# APZ42_020747 – CDV3 B protein in Daphnia magna

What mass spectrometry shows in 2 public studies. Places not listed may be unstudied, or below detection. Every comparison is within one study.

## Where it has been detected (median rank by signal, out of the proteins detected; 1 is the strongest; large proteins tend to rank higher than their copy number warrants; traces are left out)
• whole body [no. 680 of 4400 (1 study)]
• gut [no. 1200 of 5000 (1 study)]
• whole organism [no. 1300 of 2300 (1 study)]